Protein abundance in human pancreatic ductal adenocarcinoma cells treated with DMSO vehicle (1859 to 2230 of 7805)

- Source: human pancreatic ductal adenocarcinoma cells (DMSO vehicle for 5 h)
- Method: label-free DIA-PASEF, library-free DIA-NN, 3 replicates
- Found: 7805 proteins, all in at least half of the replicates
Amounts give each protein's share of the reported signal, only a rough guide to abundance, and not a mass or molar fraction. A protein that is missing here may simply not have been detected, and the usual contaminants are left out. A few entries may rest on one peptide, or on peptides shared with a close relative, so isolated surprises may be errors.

Rank	Gene name	Accession	Protein	Abundance (ppm)
1859	NUP98	P52948	Nuclear pore complex protein Nup98-Nup96	70
1860	CALM1/CALM2/CALM3	P0DP23	Calmodulin-1	70
1861	TRMT6	Q9UJA5	tRNA (adenine(58)-N(1))-methyltransferase non-catalytic subunit TRM6	70
1862	CSK	P41240	Tyrosine-protein kinase CSK	70
1863	PPIH	O43447	Peptidyl-prolyl cis-trans isomerase H	70
1864	ZNF324	O75467	Zinc finger protein 324A	70
1865	PAPOLA	P51003	Poly(A) polymerase alpha	69
1866	SNX6	Q9UNH7	Sorting nexin-6	69
1867	COA6	Q5JTJ3	Cytochrome c oxidase assembly factor 6 homolog	69
1868	PRPSAP2	O60256	Phosphoribosyl pyrophosphate synthase-associated protein 2	69
1869	UBA5	Q9GZZ9	Ubiquitin-like modifier-activating enzyme 5	69
1870	ANK3	Q12955	Ankyrin-3	69
1871	AAGAB	Q6PD74	Alpha- and gamma-adaptin-binding protein p34	69
1872	AK3	Q9UIJ7	GTP:AMP phosphotransferase AK3, mitochondrial	69
1873	ACYP1	P07311	Acylphosphatase-1	69
1874	ALG2	Q9H553	Alpha-1,3/1,6-mannosyltransferase ALG2	69
1875	P3H3	Q8IVL6	Prolyl 3-hydroxylase 3	69
1876	SUGP2	Q8IX01	SURP and G-patch domain-containing protein 2	69
1877	AIP	O00170	AH receptor-interacting protein	69
1878	STAT3	P40763	Signal transducer and activator of transcription 3	69
1879	TBC1D15	Q8TC07	TBC1 domain family member 15	69
1880	UQCRB	P14927	Cytochrome b-c1 complex subunit 7	69
1881	GYS1	P13807	Glycogen [starch] synthase, muscle	69
1882	AGO2	Q9UKV8	Protein argonaute-2	69
1883	MRE11	P49959	Double-strand break repair protein MRE11	69
1884	HAT1	O14929	Histone acetyltransferase type B catalytic subunit	69
1885	PELO	Q9BRX2	Protein pelota homolog	69
1886	FAM162A	Q96A26	Protein FAM162A	69
1887	JAGN1	Q8N5M9	Protein jagunal homolog 1	69
1888	GFUS	Q13630	GDP-L-fucose synthase	69
1889	GPD1L	Q8N335	Glycerol-3-phosphate dehydrogenase 1-like protein	69
1890	TMEM123	Q8N131	Porimin	69
1891	TOMM34	Q15785	Mitochondrial import receptor subunit TOM34	68
1892	COX6C	P09669	Cytochrome c oxidase subunit 6C	68
1893	NUP210	Q8TEM1	Nuclear pore membrane glycoprotein 210	68
1894	DNMT1	P26358	DNA (cytosine-5)-methyltransferase 1	68
1895	PI4K2A	Q9BTU6	Phosphatidylinositol 4-kinase type 2-alpha	68
1896	PPP1R7	Q15435	Protein phosphatase 1 regulatory subunit 7	68
1897	ITGA5	P08648	Integrin alpha-5	68
1898	IMUP	Q9GZP8	Immortalization up-regulated protein	68
1899	PTPN11	Q06124	Tyrosine-protein phosphatase non-receptor type 11	68
1900	SEC31A	O94979	Protein transport protein Sec31A	68
1901	NCAPH	Q15003	Condensin complex subunit 2	68
1902	RETREG3	Q86VR2	Reticulophagy regulator 3	68
1903	STT3B	Q8TCJ2	Dolichyl-diphosphooligosaccharide--protein glycosyltransferase subunit STT3B	68
1904	SPOUT1	Q5T280	28S rRNA (uridine-N(3))-methyltransferase	68
1905	TPP2	P29144	Tripeptidyl-peptidase 2	68
1906	QDPR	P09417	Dihydropteridine reductase	68
1907	RPRD1A	Q96P16	Regulation of nuclear pre-mRNA domain-containing protein 1A	68
1908	SIL1	Q9H173	Nucleotide exchange factor SIL1	68
1909	TP53BP1	Q12888	TP53-binding protein 1	68
1910	GTF2F2	P13984	General transcription factor IIF subunit 2	68
1911	SOCS6	O14544	Suppressor of cytokine signaling 6	68
1912	RHEB	Q15382	GTP-binding protein Rheb	68
1913	APOBEC3C	Q9NRW3	DNA dC->dU-editing enzyme APOBEC-3C	68
1914	CUL3	Q13618	Cullin-3	68
1915	MRPL2	Q5T653	Large ribosomal subunit protein uL2m	67
1916	UQCRFS1	P47985	Cytochrome b-c1 complex subunit Rieske, mitochondrial	67
1917	FXR2	P51116	RNA-binding protein FXR2	67
1918	ZNF622	Q969S3	Cytoplasmic 60S subunit biogenesis factor ZNF622	67
1919	HEBP2	Q9Y5Z4	Heme-binding protein 2	67
1920	FOXK1	P85037	Forkhead box protein K1	67
1921	ITPR3	Q14573	Inositol 1,4,5-trisphosphate-gated calcium channel ITPR3	67
1922	TPD52	P55327	Tumor protein D52	67
1923	NPEPL1	Q8NDH3	Probable aminopeptidase NPEPL1	67
1924	THOC6	Q86W42	THO complex subunit 6	67
1925	DECR2	Q9NUI1	Peroxisomal 2,4-dienoyl-CoA reductase [(3E)-enoyl-CoA-producing]	67
1926	MAPRE1	Q15691	Microtubule-associated protein RP/EB family member 1	67
1927	PDCD10	Q9BUL8	Programmed cell death protein 10	67
1928	UHRF2	Q96PU4	E3 ubiquitin-protein ligase UHRF2	67
1929	PXN	P49023	Paxillin	67
1930	TCEAL4	Q96EI5	Transcription elongation factor A protein-like 4	67
1931	ZMAT2	Q96NC0	Zinc finger matrin-type protein 2	67
1932	LSG1	Q9H089	Large subunit GTPase 1 homolog	67
1933	OPA1	O60313	Dynamin-like GTPase OPA1, mitochondrial	67
1934	MRGBP	Q9NV56	MRG/MORF4L-binding protein	66
1935	THOC1	Q96FV9	THO complex subunit 1	66
1936	IQGAP2	Q13576	Ras GTPase-activating-like protein IQGAP2	66
1937	GOLGA2	Q08379	Golgin subfamily A member 2	66
1938	ATP6AP1	Q15904	V-type proton ATPase subunit S1	66
1939	PKP3	Q9Y446	Plakophilin-3	66
1940	WDR82	Q6UXN9	WD repeat-containing protein 82	66
1941	DNAAF5	Q86Y56	Dynein axonemal assembly factor 5	66
1942	PPWD1	Q96BP3	Peptidylprolyl isomerase domain and WD repeat-containing protein 1	66
1943	PIH1D1	Q9NWS0	PIH1 domain-containing protein 1	66
1944	WDR55	Q9H6Y2	WD repeat-containing protein 55	66
1945	CEBPZ	Q03701	CCAAT/enhancer-binding protein zeta	66
1946	TXNDC12	O95881	Thioredoxin domain-containing protein 12	66
1947	HUWE1	Q7Z6Z7	E3 ubiquitin-protein ligase HUWE1	66
1948	CSTF3	Q12996	Cleavage stimulation factor subunit 3	66
1949	MRPL48	Q96GC5	Large ribosomal subunit protein mL48	66
1950	AATF	Q9NY61	Protein AATF	66
1951	POLR3F	Q9H1D9	DNA-directed RNA polymerase III subunit RPC6	66
1952	UBQLN2	Q9UHD9	Ubiquilin-2	66
1953	MAK16	Q9BXY0	Protein MAK16 homolog	66
1954	FAH	P16930	Fumarylacetoacetase	66
1955	EML2	O95834	Echinoderm microtubule-associated protein-like 2	66
1956	TNKS1BP1	Q9C0C2	182 kDa tankyrase-1-binding protein	66
1957	CTCF	P49711	Transcriptional repressor CTCF	66
1958	ZNF687	Q8N1G0	Zinc finger protein 687	66
1959	CD2AP	Q9Y5K6	CD2-associated protein	65
1960	PMVK	Q15126	Phosphomevalonate kinase	65
1961	NDC1	Q9BTX1	Nucleoporin NDC1	65
1962	PREP	P48147	Prolyl endopeptidase	65
1963	GINS3	Q9BRX5	DNA replication complex GINS protein PSF3	65
1964	PCYOX1	Q9UHG3	Prenylcysteine oxidase 1	65
1965	MICAL2	O94851	[F-actin]-monooxygenase MICAL2	65
1966	SHPK	Q9UHJ6	Sedoheptulokinase	65
1967	UBQLN4	Q9NRR5	Ubiquilin-4	65
1968	NDUFV1	P49821	NADH dehydrogenase [ubiquinone] flavoprotein 1, mitochondrial	65
1969	COASY	Q13057	Bifunctional coenzyme A synthase	65
1970	WDR3	Q9UNX4	WD repeat-containing protein 3	65
1971	HSPA13	P48723	Heat shock 70 kDa protein 13	65
1972	CPSF7	Q8N684	Cleavage and polyadenylation specificity factor subunit 7	65
1973	GLS	O94925	Glutaminase kidney isoform, mitochondrial	65
1974	RBM17	Q96I25	Splicing factor 45	65
1975	VTI1B	Q9UEU0	Vesicle transport through interaction with t-SNAREs homolog 1B	65
1976	NUP133	Q8WUM0	Nuclear pore complex protein Nup133	65
1977	UBE2R2	Q712K3	Ubiquitin-conjugating enzyme E2 R2	65
1978	PSMG3	Q9BT73	Proteasome assembly chaperone 3	65
1979	PLPBP	O94903	Pyridoxal phosphate homeostasis protein	65
1980	CDK9	P50750	Cyclin-dependent kinase 9	65
1981	MDN1	Q9NU22	Midasin	65
1982	PWP1	Q13610	Periodic tryptophan protein 1 homolog	64
1983	YTHDF1	Q9BYJ9	YTH domain-containing family protein 1	64
1984	SLC38A2	Q96QD8	Sodium-coupled neutral amino acid symporter 2	64
1985	CCDC6	Q16204	Coiled-coil domain-containing protein 6	64
1986	PGM2	Q96G03	Phosphopentomutase	64
1987	STXBP1	P61764	Syntaxin-binding protein 1	64
1988	MRPL16	Q9NX20	Large ribosomal subunit protein uL16m	64
1989	PTPN14	Q15678	Tyrosine-protein phosphatase non-receptor type 14	64
1990	NCAPD2	Q15021	Condensin complex subunit 1	64
1991	HIBCH	Q6NVY1	3-hydroxyisobutyryl-CoA hydrolase, mitochondrial	64
1992	ERCC6	P0DP91	Chimeric ERCC6-PGBD3 protein	64
1993	NDUFAF4	Q9P032	NADH dehydrogenase [ubiquinone] 1 alpha subcomplex assembly factor 4	64
1994	UBFD1	O14562	Ubiquitin domain-containing protein UBFD1	64
1995	G3BP2	Q9UN86	Ras GTPase-activating protein-binding protein 2	64
1996	TMEM192	Q8IY95	Transmembrane protein 192	64
1997	PGM1	P36871	Phosphoglucomutase-1	64
1998	DDX50	Q9BQ39	ATP-dependent RNA helicase DDX50	63
1999	SNRPC	P09234	U1 small nuclear ribonucleoprotein C	63
2000	GNL1	P36915	Guanine nucleotide-binding protein-like 1	63
2001	CAVIN2	O95810	Caveolae-associated protein 2	63
2002	SRFBP1	Q8NEF9	Serum response factor-binding protein 1	63
2003	MOB1B/MOB1A	Q7L9L4	MOB kinase activator 1B	63
2004	CCDC86	Q9H6F5	Coiled-coil domain-containing protein 86	63
2005	PRRC1	Q96M27	Protein PRRC1	63
2006	TM9SF2	Q99805	Transmembrane 9 superfamily member 2	63
2007	LCLAT1	Q6UWP7	Lysocardiolipin acyltransferase 1	63
2008	CWC27	Q6UX04	Spliceosome-associated protein CWC27 homolog	63
2009	BCCIP	Q9P287	BRCA2 and CDKN1A-interacting protein	63
2010	TRMT1	Q9NXH9	tRNA (guanine(26)-N(2))-dimethyltransferase	63
2011	DAGLB	Q8NCG7	Diacylglycerol lipase-beta	63
2012	CPOX	P36551	Oxygen-dependent coproporphyrinogen-III oxidase, mitochondrial	63
2013	ACTL6A	O96019	Actin-like protein 6A	63
2014	RTRAF	Q9Y224	RNA transcription, translation and transport factor protein	63
2015	SH3BGRL3	Q9H299	SH3 domain-binding glutamic acid-rich-like protein 3	63
2016	FKBP5	Q13451	Peptidyl-prolyl cis-trans isomerase FKBP5	63
2017	EXOSC7	Q15024	Exosome complex component RRP42	63
2018	SRSF2	Q01130	Serine/arginine-rich splicing factor 2	62
2019	MPRIP	Q6WCQ1	Myosin phosphatase Rho-interacting protein	62
2020	SEPTIN10	Q9P0V9	Septin-10	62
2021	H2BK1	A0A2R8Y619	Histone H2B type 2-K1	62
2022	SNRPB2	P08579	U2 small nuclear ribonucleoprotein B''	62
2023	SYNGR2	O43760	Synaptogyrin-2	62
2024	PRDX2	P32119	Peroxiredoxin-2	62
2025	MRPL23	Q16540	Large ribosomal subunit protein uL23m	62
2026	UBR4	Q5T4S7	E3 ubiquitin-protein ligase UBR4	62
2027	SRA1	Q9HD15	Steroid receptor RNA activator 1	62
2028	LAMTOR1	Q6IAA8	Ragulator complex protein LAMTOR1	62
2029	RRP15	Q9Y3B9	RRP15-like protein	62
2030	CPSF2	Q9P2I0	Cleavage and polyadenylation specificity factor subunit 2	62
2031	NOM1	Q5C9Z4	Nucleolar MIF4G domain-containing protein 1	62
2032	GSK3B	P49841	Glycogen synthase kinase-3 beta	62
2033	JMJD6	Q6NYC1	Bifunctional arginine demethylase and lysyl-hydroxylase JMJD6	62
2034	STAG1	Q8WVM7	Cohesin subunit SA-1	62
2035	SMPD4	Q9NXE4	Sphingomyelin phosphodiesterase 4	62
2036	WRNIP1	Q96S55	ATPase WRNIP1	62
2037	GLTP	Q9NZD2	Glycolipid transfer protein	62
2038	MRPL47	Q9HD33	Large ribosomal subunit protein uL29m	62
2039	URB2	Q14146	Unhealthy ribosome biogenesis protein 2 homolog	62
2040	CNOT1	A5YKK6	CCR4-NOT transcription complex subunit 1	62
2041	PALS2	Q9NZW5	Protein PALS2	62
2042	RBM26	Q5T8P6	RNA-binding protein 26	62
2043	CSTF1	Q05048	Cleavage stimulation factor subunit 1	62
2044	POLD1	P28340	DNA polymerase delta catalytic subunit	62
2045	ARMCX3	Q9UH62	Armadillo repeat-containing X-linked protein 3	61
2046	POLR1E	Q9GZS1	DNA-directed RNA polymerase I subunit RPA49	61
2047	NOP10	Q9NPE3	H/ACA ribonucleoprotein complex subunit 3	61
2048	SSU72	Q9NP77	RNA polymerase II subunit A C-terminal domain phosphatase SSU72	61
2049	POLR1G	O15446	DNA-directed RNA polymerase I subunit RPA34	61
2050	SEPTIN11	Q9NVA2	Septin-11	61
2051	FNTA	P49354	Protein farnesyltransferase/geranylgeranyltransferase type-1 subunit alpha	61
2052	DHRS7	Q9Y394	Dehydrogenase/reductase SDR family member 7	61
2053	SMIM20	Q8N5G0	Small integral membrane protein 20	61
2054	COQ5	Q5HYK3	2-methoxy-6-polyprenyl-1,4-benzoquinol methylase, mitochondrial	61
2055	CASP1	P29466	Caspase-1	61
2056	DCAF13	Q9NV06	DDB1- and CUL4-associated factor 13	61
2057	ACTA1	P68133	Actin, alpha skeletal muscle	61
2058	CUL2	Q13617	Cullin-2	61
2059	ESF1	Q9H501	ESF1 homolog	61
2060	ZNF768	Q9H5H4	Zinc finger protein 768	61
2061	CUL1	Q13616	Cullin-1	61
2062	ERLIN1	O75477	Erlin-1	60
2063	ENG	P17813	Endoglin	60
2064	DHPS	P49366	Deoxyhypusine synthase	60
2065	PLCB3	Q01970	1-phosphatidylinositol 4,5-bisphosphate phosphodiesterase beta-3	60
2066	ABCB7	O75027	Iron-sulfur clusters transporter ABCB7, mitochondrial	60
2067	BLMH	Q13867	Bleomycin hydrolase	60
2068	TXLNA	P40222	Alpha-taxilin	60
2069	IDH3B	O43837	Isocitrate dehydrogenase [NAD] subunit beta, mitochondrial	60
2070	TIMP1	P01033	Metalloproteinase inhibitor 1	60
2071	VAPB	O95292	Vesicle-associated membrane protein-associated protein B/C	60
2072	HS1BP3	Q53T59	HCLS1-binding protein 3	60
2073	CBFB	Q13951	Core-binding factor subunit beta	60
2074	ARHGEF1	Q92888	Rho guanine nucleotide exchange factor 1	60
2075	UTP20	O75691	Small subunit processome component 20 homolog	60
2076	NOC4L	Q9BVI4	Nucleolar complex protein 4 homolog	60
2077	LDAH	Q9H6V9	Lipid droplet-associated hydrolase	60
2078	RCOR1	Q9UKL0	REST corepressor 1	60
2079	RBMX2	Q9Y388	RNA-binding motif protein, X-linked 2	60
2080	YES1	P07947	Tyrosine-protein kinase Yes	60
2081	KYAT3	Q6YP21	Kynurenine--oxoglutarate transaminase 3	60
2082	TJP1	Q07157	Tight junction protein 1	60
2083	AGPAT5	Q9NUQ2	1-acyl-sn-glycerol-3-phosphate acyltransferase epsilon	60
2084	CNN2	Q99439	Calponin-2	60
2085	PPP1CC	P36873	Serine/threonine-protein phosphatase PP1-gamma catalytic subunit	60
2086	PACSIN3	Q9UKS6	Protein kinase C and casein kinase substrate in neurons protein 3	60
2087	PDIA5	Q14554	Protein disulfide-isomerase A5	60
2088	SMAD4	Q13485	Mothers against decapentaplegic homolog 4	60
2089	LIG3	P49916	DNA ligase 3	60
2090	CAVIN1	Q6NZI2	Caveolae-associated protein 1	59
2091	SEH1L	Q96EE3	Nucleoporin SEH1	59
2092	CNOT2	Q9NZN8	CCR4-NOT transcription complex subunit 2	59
2093	NT5C2	P49902	Cytosolic purine 5'-nucleotidase	59
2094	EIF4E2	O60573	Eukaryotic translation initiation factor 4E type 2	59
2095	YPEL5	P62699	Protein yippee-like 5	59
2096	DCTN1	Q14203	Dynactin subunit 1	59
2097	AIFM2	Q9BRQ8	Ferroptosis suppressor protein 1	59
2098	R3HCC1	Q9Y3T6	R3H and coiled-coil domain-containing protein 1	59
2099	GRAMD1C	Q8IYS0	Protein Aster-C	59
2100	RANBP3	Q9H6Z4	Ran-binding protein 3	59
2101	ZC3H18	Q86VM9	Zinc finger CCCH domain-containing protein 18	59
2102	DDX19B	Q9UMR2	ATP-dependent RNA helicase DDX19B	59
2103	TRNT1	Q96Q11	CCA tRNA nucleotidyltransferase 1, mitochondrial	59
2104	NADK2	Q4G0N4	NAD kinase 2, mitochondrial	59
2105	EXOSC8	Q96B26	Exosome complex component RRP43	59
2106	LDLR	P01130	Low-density lipoprotein receptor	59
2107	CPSF1	Q10570	Cleavage and polyadenylation specificity factor subunit 1	58
2108	AKAP1	Q92667	A-kinase anchor protein 1, mitochondrial	58
2109	NOL8	Q76FK4	Nucleolar protein 8	58
2110	RNF213	Q63HN8	E3 ubiquitin-protein ligase RNF213	58
2111	UBE2C	O00762	Ubiquitin-conjugating enzyme E2 C	58
2112	SLC4A7	Q9Y6M7	Sodium bicarbonate cotransporter 3	58
2113	MAP1S	Q66K74	Microtubule-associated protein 1S	58
2114	HMGN2	P05204	Non-histone chromosomal protein HMG-17	58
2115	LTBR	P36941	Tumor necrosis factor receptor superfamily member 3	58
2116	GLA	P06280	Alpha-galactosidase A	58
2117	NDUFA5	Q16718	NADH dehydrogenase [ubiquinone] 1 alpha subcomplex subunit 5	58
2118	RAB12	Q6IQ22	Ras-related protein Rab-12	58
2119	NELFCD	Q8IXH7	Negative elongation factor C/D	58
2120	DIMT1	Q9UNQ2	Dimethyladenosine transferase	58
2121	SARNP	P82979	SAP domain-containing ribonucleoprotein	58
2122	NDRG3	Q9UGV2	Protein NDRG3	58
2123	SEC61G	P60059	Protein transport protein Sec61 subunit gamma	58
2124	TOE1	Q96GM8	Target of EGR1 protein 1	58
2125	KIF1A	Q12756	Kinesin-like protein KIF1A	58
2126	CARS2	Q9HA77	Probable cysteine--tRNA ligase, mitochondrial	58
2127	GPAA1	O43292	GPI-anchor transamidase component GPAA1	58
2128	CDK7	P50613	Cyclin-dependent kinase 7	58
2129	MEMO1	Q9Y316	Protein MEMO1	58
2130	MRPL53	Q96EL3	Large ribosomal subunit protein mL53	58
2131	RBM8A	Q9Y5S9	RNA-binding protein 8A	58
2132	MRPL49	Q13405	Large ribosomal subunit protein mL49	57
2133	TAOK1	Q7L7X3	Serine/threonine-protein kinase TAO1	57
2134	MAP7D1	Q3KQU3	MAP7 domain-containing protein 1	57
2135	FASTKD3	Q14CZ7	FAST kinase domain-containing protein 3, mitochondrial	57
2136	SLC4A1AP	Q9BWU0	Kanadaptin	57
2137	UBE2H	P62256	Ubiquitin-conjugating enzyme E2 H	57
2138	MCTS1	Q9ULC4	Malignant T-cell-amplified sequence 1	57
2139	SENP3	Q9H4L4	Sentrin-specific protease 3	57
2140	POLR2H	P52434	DNA-directed RNA polymerases I, II, and III subunit RPABC3	57
2141	HSPA4L	O95757	Heat shock 70 kDa protein 4L	57
2142	PLCG1	P19174	1-phosphatidylinositol 4,5-bisphosphate phosphodiesterase gamma-1	57
2143	MAN2A1	Q16706	Alpha-mannosidase 2	57
2144	OXA1L	Q15070	Mitochondrial inner membrane protein OXA1L	57
2145	SRPK1	Q96SB4	SRSF protein kinase 1	57
2146	ARL6IP4	Q66PJ3	ADP-ribosylation factor-like protein 6-interacting protein 4	57
2147	PTPN12	Q05209	Tyrosine-protein phosphatase non-receptor type 12	57
2148	STUB1	Q9UNE7	E3 ubiquitin-protein ligase CHIP	57
2149	TRIP12	Q14669	E3 ubiquitin-protein ligase TRIP12	57
2150	PDP1	Q9P0J1	[Pyruvate dehydrogenase [acetyl-transferring]]-phosphatase 1, mitochondrial	57
2151	ISCU	Q9H1K1	Iron-sulfur cluster assembly enzyme ISCU	57
2152	RAB34	Q9BZG1	Ras-related protein Rab-34	56
2153	ARHGEF7	Q14155	Rho guanine nucleotide exchange factor 7	56
2154	PTPN2	P17706	Tyrosine-protein phosphatase non-receptor type 2	56
2155	CTR9	Q6PD62	RNA polymerase-associated protein CTR9 homolog	56
2156	BABAM2	Q9NXR7	BRISC and BRCA1-A complex member 2	56
2157	WDR26	Q9H7D7	WD repeat-containing protein 26	56
2158	LTN1	O94822	E3 ubiquitin-protein ligase listerin	56
2159	PCCB	P05166	Propionyl-CoA carboxylase beta chain, mitochondrial	56
2160	PNPO	Q9NVS9	Pyridoxine-5'-phosphate oxidase	56
2161	CHD1	O14646	Chromodomain-helicase-DNA-binding protein 1	56
2162	KIRREL1	Q96J84	Kin of IRRE-like protein 1	56
2163	CPNE3	O75131	Copine-3	56
2164	DHRS7B	Q6IAN0	Dehydrogenase/reductase SDR family member 7B	56
2165	PPP1R2	P41236	Protein phosphatase inhibitor 2	56
2166	BACC1	Q8IXM2	BPTF-associated chromatin complex component 1	56
2167	PUS7	Q96PZ0	Pseudouridylate synthase 7 homolog	56
2168	SACM1L	Q9NTJ5	Phosphatidylinositol-3-phosphatase SAC1	56
2169	ADK	P55263	Adenosine kinase	56
2170	TMED7	Q9Y3B3	Transmembrane emp24 domain-containing protein 7	56
2171	FKBP14	Q9NWM8	Peptidyl-prolyl cis-trans isomerase FKBP14	56
2172	EHBP1L1	Q8N3D4	EH domain-binding protein 1-like protein 1	56
2173	DNPEP	Q9ULA0	Aspartyl aminopeptidase	56
2174	HAX1	O00165	HCLS1-associated protein X-1	56
2175	STEAP3	Q658P3	Metalloreductase STEAP3	56
2176	PPP1R12A	O14974	Protein phosphatase 1 regulatory subunit 12A	55
2177	LUC7L	Q9NQ29	Putative RNA-binding protein Luc7-like 1	55
2178	ATAD1	Q8NBU5	Outer mitochondrial transmembrane helix translocase	55
2179	INPPL1	O15357	Phosphatidylinositol 3,4,5-trisphosphate 5-phosphatase 2	55
2180	SLC12A7	Q9Y666	Solute carrier family 12 member 7	55
2181	MON2	Q7Z3U7	Protein MON2 homolog	55
2182	OXNAD1	Q96HP4	Oxidoreductase NAD-binding domain-containing protein 1	55
2183	LIMS1	P48059	LIM and senescent cell antigen-like-containing domain protein 1	55
2184	SIRPA	P78324	Tyrosine-protein phosphatase non-receptor type substrate 1	55
2185	PPIL4	Q8WUA2	Peptidyl-prolyl cis-trans isomerase-like 4	55
2186	MOB4	Q9Y3A3	MOB-like protein phocein	55
2187	STRN	O43815	Striatin	55
2188	CAPN7	Q9Y6W3	Calpain-7	55
2189	GTF3C1	Q12789	General transcription factor 3C polypeptide 1	55
2190	DHX29	Q7Z478	ATP-dependent RNA helicase DHX29	55
2191	EEA1	Q15075	Early endosome antigen 1	55
2192	RBM22	Q9NW64	Pre-mRNA-splicing factor RBM22	55
2193	SRRM1	Q8IYB3	Serine/arginine repetitive matrix protein 1	55
2194	MRPS16	Q9Y3D3	Small ribosomal subunit protein bS16m	55
2195	MRPL21	Q7Z2W9	Large ribosomal subunit protein bL21m	55
2196	FCF1	Q9Y324	rRNA-processing protein FCF1 homolog	55
2197	NPTN	Q9Y639	Neuroplastin	55
2198	VPS45	Q9NRW7	Vacuolar protein sorting-associated protein 45	55
2199	LARP4B	Q92615	La-related protein 4B	55
2200	PTK2	Q05397	Focal adhesion kinase 1	55
2201	CHID1	Q9BWS9	Chitinase domain-containing protein 1	55
2202	SLA2	Q9H6Q3	Src-like-adapter 2	55
2203	MRTO4	Q9UKD2	mRNA turnover protein 4 homolog	55
2204	IGF2R	P11717	Cation-independent mannose-6-phosphate receptor	55
2205	NIPSNAP2	O75323	Protein NipSnap homolog 2	55
2206	PPP1CB	P62140	Serine/threonine-protein phosphatase PP1-beta catalytic subunit	55
2207	MARS2	Q96GW9	Methionine--tRNA ligase, mitochondrial	55
2208	SRPK2	P78362	SRSF protein kinase 2	55
2209	MINK1	Q8N4C8	Misshapen-like kinase 1	55
2210	UBE2D2	P62837	Ubiquitin-conjugating enzyme E2 D2	55
2211	TOMM22	Q9NS69	Mitochondrial import receptor subunit TOM22 homolog	55
2212	PLBD1	Q6P4A8	Phospholipase B-like 1	55
2213	SCD	O00767	Stearoyl-CoA desaturase	55
2214	NUCKS1	Q9H1E3	Nuclear ubiquitous casein and cyclin-dependent kinase substrate 1	54
2215	EML4	Q9HC35	Echinoderm microtubule-associated protein-like 4	54
2216	PAF1	Q8N7H5	RNA polymerase II-associated factor 1 homolog	54
2217	FN3K	Q9H479	Fructosamine-3-kinase	54
2218	FERMT2	Q96AC1	Fermitin family homolog 2	54
2219	SLC4A2	P04920	Anion exchange protein 2	54
2220	NKRF	O15226	NF-kappa-B-repressing factor	54
2221	MARCHF5	Q9NX47	E3 ubiquitin-protein ligase MARCHF5	54
2222	VKORC1	Q9BQB6	Vitamin K epoxide reductase complex subunit 1	54
2223	BRD3	Q15059	Bromodomain-containing protein 3	54
2224	RBFOX2	O43251	RNA binding protein fox-1 homolog 2	54
2225	SNW1	Q13573	SNW domain-containing protein 1	54
2226	PHF5A	Q7RTV0	PHD finger-like domain-containing protein 5A	54
2227	GTPBP1	O00178	GTP-binding protein 1	54
2228	PPP2CA	P67775	Serine/threonine-protein phosphatase 2A catalytic subunit alpha isoform	54
2229	RRP8	O43159	Ribosomal RNA-processing protein 8	54
2230	RAB3GAP1	Q15042	Rab3 GTPase-activating protein catalytic subunit	54